ABCB7 (Iron-sulfur clusters transporter ABCB7, mitochondrial), Homo sapiens (entries 1 to 210 of 632)

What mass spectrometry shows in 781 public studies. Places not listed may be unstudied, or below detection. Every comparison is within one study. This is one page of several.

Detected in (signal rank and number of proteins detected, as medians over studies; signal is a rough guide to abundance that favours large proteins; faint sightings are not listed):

endothelial colony forming cells; rank 810 of 8300 (1 study)
PEO1 cells; rank 830 of 6300 (1 study)
LPS141 cells; rank 870 of 6600 (1 study)
brain endothelial cells; rank 1000 of 8500 (1 study)
kidney endothelial cells; rank 1100 of 8500 (1 study)
aortic endothelial cells; rank 1100 of 8600 (1 study)
lung endothelial cells; rank 1100 of 8500 (1 study)
KBM-7 cells; rank 1100 of 7500 (1 study)
blood outgrowth endothelial cells; rank 1100 of 8300 (1 study)
heart left ventricle; rank 920 of 5500 (3 studies, 820 to 1300)
cardiac endothelial cells; rank 1200 of 8400 (1 study)
OV231 cells; rank 1100 of 7200 (1 study)
liver endothelial cells; rank 1200 of 8400 (1 study)
Flp-In T-REx 293 cells; rank 1200 of 8300 (1 study)
osteosarcoma cells; rank 1200 of 7100 (1 study)
SNU-423 cells; rank 1100 of 6600 (1 study)
proximal tubular epithelial cells; rank 1100 of 6400 (1 study)
induced hepatocytes; rank 1100 of 5900 (1 study)
NCI-H1975 cells; rank 1300 of 7900 (1 study)
occipital artery; rank 960 of 4200 (1 study)
right ventricle myocardium; rank 770 of 2600 (1 study)
iPSC-derived cardioids; rank 1000 of 4600 (1 study)
OVSAHO cells; rank 1100 of 5000 (1 study)
left ventricle; rank 1100 of 5000 (5 studies, 980 to 1800)
iPSC-derived dopaminergic neurons; rank 1500 of 8800 (1 study)
MEG-01 cells; rank 1400 of 7300 (2 studies, 940 to 1800)
MKN45 cells; rank 810 of 2400 (1 study)
BE(2)-C cells; rank 1400 of 7400 (1 study)
hepatocyte-like cells; rank 950 of 3300 (1 study)
SW1463 cells; rank 1600 of 8600 (1 study)
valve interstitial cells; rank 1500 of 7600 (1 study)
293T cells (Homo sapiens with Severe acute respiratory syndrome coronavirus 2); rank 1500 of 7600 (1 study)
HEK293A cells; rank 1100 of 4400 (1 study)
astrocytes; rank 1300 of 5600 (1 study)
cultured adipocytes; rank 1300 of 6000 (1 study)
NIH:OVCAR-3 cells; rank 1200 of 4900 (1 study)
synovial membrane; rank 1400 of 7000 (1 study)
bile duct; rank 1200 of 4600 (1 study)
astrocytes (Homo sapiens with Human immunodeficiency virus 1 with Severe acute respiratory syndrome coronavirus 2); rank 1300 of 5600 (1 study)
glioblastoma stem cells; rank 960 of 2900 (2 studies, 700 to 1200)
left ventricle myocardium; rank 960 of 2700 (2 studies, 740 to 1200)
temporal artery; rank 1200 of 4200 (1 study)
NCI-H660 cells; rank 1800 of 9500 (1 study)
astrocytes (Homo sapiens with Severe acute respiratory syndrome coronavirus 2); rank 1400 of 5600 (1 study)
KURAMOCHI cells; rank 1400 of 5100 (1 study)
heart; rank 1300 of 4200 (3 studies, 1200 to 1300)
TT cells; rank 1800 of 8100 (1 study)
RH36 cells; rank 1300 of 4300 (1 study)
SW620 cells; rank 1600 of 6800 (3 studies, 1500 to 2200)
glioma stem cells; rank 1700 of 7000 (3 studies, 1300 to 3300)
BLM cells; rank 1800 of 7700 (1 study)
OVCAR-3 cells; rank 1900 of 8700 (2 studies, 1100 to 2700)
osteoblasts; rank 1700 of 7100 (1 study)
liver spheroids; rank 1600 of 5900 (1 study)
U1 cells (Homo sapiens with Human immunodeficiency virus 1); rank 1600 of 6400 (1 study)
prefrontal cortex; rank 1900 of 8500 (1 study)
PSN1 cells; rank 1900 of 8900 (1 study)
skin tumor; rank 1700 of 6500 (1 study)
soleus muscle; rank 1200 of 3600 (1 study)
KYSE-270 cells; rank 1900 of 8300 (1 study)
mammary xenograft tumor (Homo sapiens with Mus musculus); rank 1900 of 8100 (1 study)
interventricular septum; rank 1500 of 5400 (1 study)
H441 cells; rank 1800 of 7600 (3 studies, 1500 to 2600)
CaOV3 cells; rank 1500 of 5000 (1 study)
GP2d cells; rank 1700 of 6200 (1 study)
hepatic progenitor cells; rank 1200 of 3400 (1 study)
NALM-6 cells; rank 1900 of 8100 (1 study)
cervical squamous cell carcinoma cells; rank 1700 of 6300 (1 study)
bone marrow mesenchymal stem cells; rank 1800 of 7100 (1 study)
left atrium; rank 1600 of 5300 (1 study)
JHOC-5 cells; rank 1800 of 6900 (2 studies, 1300 to 2300)
CD4+ CAR-T cells; rank 1600 of 5100 (1 study)
Huh7 cells (Homo sapiens with Severe acute respiratory syndrome coronavirus 2); rank 1900 of 7600 (1 study)
differentiated neurons; rank 1300 of 3200 (1 study)
giant cell tumor of bone cells; rank 1900 of 7000 (1 study)
adrenal gland; rank 1800 of 6300 (3 studies, 850 to 2300)
HAP1 cells; rank 1900 of 7100 (11 studies, middle half 1500 to 2100)
SF188 cells; rank 1200 of 2800 (1 study)
SK-MEL-147 cells; rank 2000 of 8000 (1 study)
Caco-2 cells; rank 1800 of 6000 (4 studies, 340 to 3500)
LGG275 astrocytoma cells; rank 1700 of 5300 (1 study)
A673 cells; rank 1800 of 5900 (2 studies, 1100 to 2500)
Ishikawa cells; rank 1700 of 5400 (2 studies, 1400 to 2000)
iPSC-derived microglia; rank 1900 of 6500 (3 studies, 990 to 2600)
right atrium; rank 1700 of 5200 (2 studies, 1600 to 1800)
monocytes (Homo sapiens with Zika virus); rank 1200 of 2800 (1 study)
ES-2 cells; rank 1600 of 4800 (1 study)
anterior lens capsule; rank 1700 of 5500 (1 study)
pluripotent stem cells; rank 1800 of 5600 (1 study)
BT-474 cells; rank 2100 of 7700 (2 studies, 1800 to 2300)
metastatic pancreatic ductal adenocarcinoma tumor; rank 2000 of 7000 (1 study)
primary hepatocytes; rank 1800 of 5400 (2 studies, 920 to 2600)
Merkel cell carcinoma xenograft tumor (Homo sapiens with Mus musculus); rank 2500 of 11000 (1 study)
pleura; rank 1800 of 5500 (1 study)
2-cell embryo; rank 1900 of 6100 (1 study)
glioblastoma cells; rank 2100 of 7200 (3 studies, 1400 to 4600)
N/TERT-1 keratinocytes; rank 2000 of 6900 (1 study)
jejunal enterocytes; rank 1900 of 6200 (1 study)
293T cells; rank 1800 of 5400 (2 studies, 1400 to 2200)
retinal pigment epithelium; rank 2100 of 7100 (1 study)
H460 cells; rank 2000 of 6500 (1 study)
bone marrow reticulocytes; rank 1000 of 1700 (1 study)
germinal vesicle oocytes; rank 2000 of 6000 (1 study)
iPSC-derived cardiac cells; rank 2100 of 6800 (1 study)
testis; rank 1900 of 5700 (1 study)
HEL cells; rank 1900 of 5500 (1 study)
stem cell-derived cerebral organoids; rank 1900 of 5600 (1 study)
MDA-MB-468 cells; rank 2100 of 6700 (3 studies, 1700 to 3600)
chronic lymphocytic leukemia cells; rank 1600 of 4000 (2 studies, 1500 to 1700)
hepatocyte spheroids; rank 1400 of 3100 (2 studies, 1100 to 1700)
KM12 cells; rank 1900 of 5500 (2 studies, 1300 to 2500)
NUGC-4 cells; rank 1200 of 2300 (1 study)
H1299 cells; rank 2200 of 7500 (2 studies, 1300 to 3200)
QBI-293 cells; rank 2200 of 7000 (1 study)
skeletal muscle; rank 1800 of 4600 (2 studies, 880 to 2700)
RD cells; rank 2300 of 7700 (2 studies, 1700 to 2800)
Hs 578T cells; rank 2000 of 5800 (1 study)
HL-60 cells; rank 2000 of 5500 (4 studies, 1400 to 2600)
right atrial appendage; rank 1700 of 3900 (1 study)
myocardium; rank 1400 of 2800 (1 study)
HT-29 cells; rank 2300 of 7500 (5 studies, 1300 to 4500)
MM6 cells; rank 2000 of 5900 (1 study)
SK-BR-3 cells; rank 1800 of 4400 (2 studies, 1600 to 2000)
hippocampal graft (Homo sapiens with Mus musculus); rank 2300 of 7600 (1 study)
pancreatic cancer cells; rank 2100 of 6300 (3 studies, 2100 to 2400)
A431 cells; rank 2400 of 7900 (3 studies, 1700 to 3000)
breast tumor; rank 2200 of 6700 (1 study)
U937 cells; rank 2100 of 6100 (4 studies, 1400 to 2600)
BxPC-3 cells; rank 1600 of 3400 (2 studies)
MDA-MB-231-LM2 cells; rank 2100 of 5600 (1 study)
NB1 cells; rank 2500 of 8300 (2 studies, 1900 to 3100)
Hep3B2.1-7 cells; rank 2300 of 6600 (1 study)
craniopharyngioma; rank 1700 of 3600 (1 study)
kidney tubulointerstitium; rank 2300 of 6800 (1 study)
SK-MEL-2 cells; rank 2300 of 6600 (1 study)
Mono-Mac-6 cells; rank 2200 of 6000 (1 study)
white matter; rank 2300 of 6900 (1 study)
A549 cells (Homo sapiens with Influenza A virus); rank 2600 of 8600 (3 studies, 2500 to 4000)
DAOY cells; rank 2200 of 5900 (2 studies, 1500 to 2900)
thoracic aorta; rank 2300 of 6800 (1 study)
liver metastasis; rank 2400 of 7000 (1 study)
D283 Med cells; rank 2800 of 9600 (1 study)
vertebra bone marrow; rank 2100 of 5400 (1 study)
HEK293 cells; rank 2300 of 6600 (39 studies, middle half 1400 to 2700)
gastric cancer cell lines; rank 2500 of 7500 (1 study)
OV81.2 cells; rank 2400 of 7200 (1 study)
intestinal epithelial cell monolayers; rank 2100 of 5500 (1 study)
KCNR cells; rank 2700 of 8700 (1 study)
pelvis bone marrow; rank 2100 of 5500 (1 study)
RKO cells; rank 2300 of 6500 (6 studies, 1400 to 3200)
SW480 cells; rank 2400 of 6900 (7 studies, 1300 to 3300)
limbal epithelial stem cells; rank 1800 of 4100 (1 study)
LNCaP AI cells; rank 2400 of 6700 (1 study)
THP-1 macrophages (Homo sapiens with Vaccinia virus); rank 2500 of 7200 (1 study)
brainstem; rank 1800 of 4000 (1 study)
SNU-C5 cells (Homo sapiens with Escherichia coli); rank 2800 of 9100 (1 study)
hepatocytes; rank 1700 of 3500 (7 studies, 1200 to 2100)
CD4+ T cells; rank 2600 of 7700 (2 studies, 1000 to 4100)
A549-ACE2 cells; rank 2200 of 5700 (2 studies, 1600 to 2800)
iPSC-derived neuronal cells; rank 2500 of 7600 (1 study)
skeletal muscle fibers; rank 1700 of 3200 (1 study)
KM12C cells; rank 2400 of 6800 (1 study)
UPMM3 cells; rank 1700 of 3200 (1 study)
skin fibroblasts; rank 2500 of 7300 (2 studies, 1800 to 3300)
SaOS-2 cells; rank 2500 of 7000 (1 study)
cultured breast cell line; rank 2500 of 6900 (1 study)
pericytes; rank 2400 of 6500 (1 study)
CHME3 cells; rank 1800 of 3800 (1 study)
22Rv1 cells; rank 2200 of 5600 (6 studies, 1800 to 3100)
mesangial cells; rank 2500 of 6800 (1 study)
HEK293T cells (Homo sapiens with Severe acute respiratory syndrome coronavirus 2); rank 2200 of 5200 (1 study)
PC-3 cells; rank 2400 of 6600 (8 studies, middle half 2000 to 3000)
kidney cortex; rank 2000 of 4600 (2 studies, 2000 to 2100)
olfactory bulb; rank 1700 of 3300 (1 study)
SNU-C5 cells; rank 2700 of 8000 (1 study)
peripheral blood leukemia cells; rank 2300 of 5600 (3 studies, 2200 to 2600)
A549-ACE2 cells (Homo sapiens with Severe acute respiratory syndrome coronavirus 2); rank 2300 of 5700 (2 studies, 1600 to 3000)
adipocytes; rank 1800 of 3700 (2 studies, 1700 to 2000)
acute myeloid leukemia cells; rank 2000 of 4300 (1 study)
KM12SM cells; rank 2500 of 6700 (1 study)
THP-1 cells; rank 2400 of 5900 (10 studies, middle half 2100 to 3200)
cerebellum; rank 1800 of 3500 (2 studies, 1800 to 1900)
cultured cancer cells; rank 2800 of 8300 (1 study)
RPMI-8226 cells; rank 2400 of 6200 (2 studies, 2300 to 2500)
cardiac microtissue; rank 1800 of 3300 (1 study)
AML cells; rank 2400 of 6000 (3 studies, 1300 to 3300)
medulloblastoma tumor; rank 2800 of 8300 (1 study)
LM3 cells; rank 2200 of 5300 (1 study)
OCI-Ly1 cells; rank 2700 of 7900 (1 study)
MIA PaCa-2 cells; rank 2400 of 6100 (8 studies, middle half 2000 to 2700)
SU-DIPGXIII cells; rank 1600 of 2600 (1 study)
LS1034 cells; rank 2700 of 7900 (1 study)
fibroblasts (Homo sapiens with Human betaherpesvirus 5); rank 2600 of 6900 (1 study)
ME-1 cells; rank 2400 of 5800 (1 study)
HEK293T cells; rank 2300 of 5600 (34 studies, middle half 1900 to 2800)
BT-20 cells; rank 2800 of 8100 (1 study)
prostate cancer cells; rank 2800 of 8400 (2 studies, 2000 to 3700)
dermal microvascular endothelial cells; rank 2600 of 6700 (2 studies, 2300 to 2800)
cerebral organoids; rank 2700 of 7500 (3 studies, 2200 to 3700)
induced neurons; rank 2700 of 7600 (3 studies, 2500 to 3300)
AsPC-1 cells; rank 2600 of 6700 (1 study)
intestinal organoid monolayers (Homo sapiens with microbial community); rank 2500 of 6300 (1 study)
prostate tumor orthograft (Homo sapiens with Mus musculus); rank 1700 of 3000 (1 study)
Huh7 cells (Homo sapiens with MERS coronavirus); rank 2600 of 6900 (1 study)
T cells; rank 2000 of 3900 (2 studies, 1400 to 2600)
colorectal tumor; rank 2800 of 8000 (2 studies, 2200 to 3500)
MNT-1 cells; rank 2400 of 5800 (2 studies, 2000 to 2800)
Ramos cells; rank 2600 of 6700 (2 studies, 2300 to 2900)
muscle-tendon tissue; rank 1700 of 3000 (1 study)
IGROV1 cells; rank 2300 of 5200 (1 study)